Parent-inhibitor competition of IMP-2587 probe labelling in human HEK293T cells

IMP-2587 is a small-molecule activity-based probe that covalently labels the catalytic cysteine of USP30, a deubiquitinating enzyme anchored in the outer mitochondrial membrane. Live HEK293T cells were pre-treated with its parent USP30 inhibitor (compound 1) before a short exposure to the probe, or received the probe alone. Probe-labelled proteins were then clicked to a biotin tag and pulled down on NeutrAvidin beads. Proteins that drop with pre-treatment are ones whose probe labelling the parent inhibitor blocks.

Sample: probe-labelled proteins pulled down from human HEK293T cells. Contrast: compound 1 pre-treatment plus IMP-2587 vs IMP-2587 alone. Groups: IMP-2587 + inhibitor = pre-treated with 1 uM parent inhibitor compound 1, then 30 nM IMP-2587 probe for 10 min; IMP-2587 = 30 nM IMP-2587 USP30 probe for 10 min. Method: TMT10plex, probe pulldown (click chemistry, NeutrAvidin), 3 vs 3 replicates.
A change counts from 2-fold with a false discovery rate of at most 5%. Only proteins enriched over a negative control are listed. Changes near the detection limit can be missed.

Of 630 proteins tested, none was higher and 6 lower in “IMP-2587 + inhibitor” than in “IMP-2587”.

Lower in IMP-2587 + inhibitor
symbol	protein id	factor	same direction in
FAAH	O00519	11x	3/3
DESI1	Q6ICB0	11x	3/3
ISOC2	Q96AB3	10x	3/3
CTSZ	Q9UBR2	4x	3/3
ALDH3A2	P51648	3.7x	3/3
DESI2	Q9BSY9	3.4x	3/3

Besides USP30, the proteins whose capture is blocked by the parent inhibitor include the desumoylating isopeptidases DESI1 and DESI2, which are cysteine proteases like USP30, along with FAAH, ISOC2, cathepsin Z and ALDH3A2. This points to a small set of off-targets that bind the probe's reactive scaffold. The values come from a pull-down, so they reflect probe labelling rather than total protein amounts.